## Salmonella enterica pyrB aspartate carbamoyltransferase catalytic subunit

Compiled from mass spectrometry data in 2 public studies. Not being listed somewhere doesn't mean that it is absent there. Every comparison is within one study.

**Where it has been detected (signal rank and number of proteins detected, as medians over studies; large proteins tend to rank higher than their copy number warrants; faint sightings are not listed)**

- cultured cells	rank 640 of 1600 (2 studies, 260 to 1000)

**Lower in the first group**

- 1 mM indole vs mock [Salmonella enterica serovar Typhimurium SL1344 cultures grown in LB 0.3 M NaCl for 4 h]: 1.4× (n=4)
- 1 mM 3-methylindole vs mock [Salmonella enterica serovar Typhimurium SL1344 cultures grown in LB 0.3 M NaCl for 4 h]: 1.6× (n=4)
- 1 mM 6-methylindole vs mock [Salmonella enterica serovar Typhimurium SL1344 cultures grown in LB 0.3 M NaCl for 4 h]: 1.5× (n=4)
- 1 mM 7-methylindole vs mock [Salmonella enterica serovar Typhimurium SL1344 cultures grown in LB 0.3 M NaCl for 4 h]: 1.7× (n=4)